Title: PC O-34:3

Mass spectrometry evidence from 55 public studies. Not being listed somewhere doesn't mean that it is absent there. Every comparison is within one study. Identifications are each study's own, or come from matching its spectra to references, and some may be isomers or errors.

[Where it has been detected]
- blood serum (Homo sapiens) — 6 studies
- blood serum (Mus musculus) — 4 studies
- feces (Homo sapiens) — 3 studies
- blood plasma (Homo sapiens) — 3 studies
- skeletal muscle (Mus musculus) — 3 studies
- liver (Mus musculus) — 3 studies
- blood plasma (Rattus norvegicus) — 3 studies
- blood plasma (Mus musculus) — 2 studies
- heart (Mus musculus) — 2 studies
- blood serum (Rattus norvegicus) — 2 studies
- liver (Rattus norvegicus) — 2 studies
- bulb (Allium sativum) — 1 study
- blood serum (Bos taurus) — 1 study
- blood plasma (Canis lupus familiaris) — 1 study
- skeletal muscle (Danio rerio) — 1 study
- HEK293 cells (Homo sapiens) — 1 study
- CD4+ T cells (Homo sapiens) — 1 study
- breast milk (Homo sapiens) — 1 study
- melanoma xenograft tumor (Homo sapiens with Mus musculus) — 1 study
- 22Rv1 cells (Homo sapiens) — 1 study
- induced pluripotent stem cells (Homo sapiens) — 1 study
- pluripotent stem cells (Homo sapiens) — 1 study
- definitive endoderm (Homo sapiens) — 1 study
- anterior foregut endoderm (Homo sapiens) — 1 study
- lung progenitor cells (Homo sapiens) — 1 study
- hepatocytes (Homo sapiens) — 1 study
- HCT116 cells (Homo sapiens) — 1 study
- brain organoids (Homo sapiens) — 1 study
- thyroid (Homo sapiens) — 1 study
- HCT116 spheroids (Homo sapiens) — 1 study
- HT-29 spheroids (Homo sapiens) — 1 study
- MIA PaCa-2 cells (Homo sapiens) — 1 study
- blood (Homo sapiens) — 1 study
- RCC4 cells (Homo sapiens) — 1 study
- adrenal gland (Mus musculus) — 1 study
- brown adipose tissue (Mus musculus) — 1 study
- ear skin (Mus musculus) — 1 study
- eye (Mus musculus) — 1 study
- feces (Mus musculus) — 1 study
- kidney (Mus musculus) — 1 study
- small intestine (Mus musculus) — 1 study
- testis (Mus musculus) — 1 study
- epididymal adipose tissue (Mus musculus) — 1 study
- brain (Mus musculus) — 1 study
- spinal cord (Mus musculus) — 1 study
- lung (Mus musculus) — 1 study
- mPDAC1 cells (Mus musculus) — 1 study
- pancreatic tumor cancer cells (Mus musculus) — 1 study
- pancreatic cancer cells (Mus musculus) — 1 study
- blood serum (Oncorhynchus mykiss) — 1 study
- hippocampus (Rattus norvegicus) — 1 study
- cortex (Rattus norvegicus) — 1 study
- hypothalamus (Rattus norvegicus) — 1 study
- gastrocnemius muscle (Rattus norvegicus) — 1 study
- skeletal muscle (vastus lateralis) (Rattus norvegicus) — 1 study
- heart (Rattus norvegicus) — 1 study
- kidney (Rattus norvegicus) — 1 study
- adrenal gland (Rattus norvegicus) — 1 study
- colon (Rattus norvegicus) — 1 study
- spleen (Rattus norvegicus) — 1 study
- ovary (Rattus norvegicus) — 1 study
- lung (Rattus norvegicus) — 1 study
- small intestine (Rattus norvegicus) — 1 study
- brown adipose tissue (Rattus norvegicus) — 1 study
- white adipose tissue (Rattus norvegicus) — 1 study
- vena cava (Rattus norvegicus) — 1 study

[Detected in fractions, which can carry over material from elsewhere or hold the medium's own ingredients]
- endometrial mesenchymal stem cells, culture medium (Homo sapiens) — 1 study
- HT-29 cells, culture medium (Homo sapiens) — 1 study
- Caco-2 cells, culture medium (Homo sapiens) — 1 study
- skeletal muscle, mitochondria (Mus musculus) — 1 study

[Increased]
- plasma of mice bearing A375 human melanoma xenografts; long-chain triglyceride ketogenic diet vs control diet: 1.9x (n=11)
- plasma of mice bearing A375 human melanoma xenografts; LCT-MCT ketogenic diet vs control diet: 1.8x (n=10)
- plasma of mice bearing WM3000 human melanoma xenografts; long-chain triglyceride ketogenic diet vs control diet: 2.6x (n=12)
- plasma of mice bearing WM3000 human melanoma xenografts; LCT-MCT ketogenic diet vs control diet: 2.5x (n=12); this study has 4 more such comparisons
- blood plasma of B16F10 melanoma-bearing C57BL/6 mice; SCD inhibitor CAY10566 vs vehicle, both on low oleic acid diet: 1.7x (n=6)
- serum of 250-day-old female mice; high fat diet vs control diet, in Chchd10 S55L mutant mice: 1.5x (n=6)
- brain of Plp1-iCKO-Myrf mice; Cre-positive (Myrf loss) vs Cre-negative, 6 weeks after tamoxifen: 2.8x (n=3)
- breast milk of lactating women; 3 months after delivery vs at delivery: 1.7x (n=44)
- brown adipose tissue of 8-10 week old male C57BL/6J mice; Fads2 knockout vs wild type: 2x (n=3)
- ear skin of 8-10 week old male C57BL/6J mice; Fads2 knockout vs wild type: 2.2x (n=3)
- eye of 8-10 week old male C57BL/6J mice; Fads2 knockout vs wild type: 2.3x (n=3)
- human HCT 116 colorectal cancer spheroids; cerulenin (IC50, 48 h) vs control: 1.9x (n=5)
- kidney of 8-10 week old male C57BL/6J mice; Fads2 knockout vs wild type: 2x (n=3)
- KrasG12D; Trp53-null mouse pancreatic ductal adenocarcinoma cells (mPDAC1) cultured in RPMI-1640; lipid-depleted vs lipid-replete serum, in RPMI: 2.1x (n=3)
- testis of 8-10 week old male C57BL/6J mice; Fads2 knockout vs wild type: 8.2x (n=3)

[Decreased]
- adrenal gland of young adult female F344 rats; 8 weeks of endurance training vs sedentary control, females: 1.8x (n=5)
- blood plasma of fasted adult Beagle dogs in the tetracosactide study; tetracosactide (25 weeks) vs before treatment: 1.7x (n=6)
- plasma of female mice with experimental autoimmune encephalomyelitis; lauric acid-rich diet vs normal chow, both with vehicle: 2.5x (n=9)
- serum of adult male C57BL/6 mice; high-fat diet vs chow diet, both with plain water: 4.2x (n=11)
- human iPSC-derived brain organoids; PTEN, TP53, CDKN2A and CDKN2B knockout vs wild type, both 1 month old: 3.1x (n=5)
- liver of female humanized PPARa mice; PFOA vs vehicle: 2.4x (n=6)
- liver of male humanized PPARa mice; PFOA vs vehicle: 2.6x (n=5)
- liver of male PPARa-null mice; PFOA vs vehicle: 3.8x (n=3)